CAALFM_C101010WA NADH dehydrogenase [ubiquinone] iron-sulfur protein 4, mitochondrial, Candida albicans

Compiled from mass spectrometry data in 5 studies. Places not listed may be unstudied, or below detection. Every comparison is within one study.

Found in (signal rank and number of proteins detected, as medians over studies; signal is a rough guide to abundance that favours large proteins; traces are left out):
  cultured cells  #1100 of 3600 (3 studies, 360 to 2000)
  bone marrow-derived macrophages (Mus musculus with Candida albicans)  #4200 of 9300 (1 study)

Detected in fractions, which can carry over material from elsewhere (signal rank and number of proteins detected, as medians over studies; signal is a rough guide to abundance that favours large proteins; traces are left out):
  cultured cells, mitochondria  #430 of 2000 (1 study)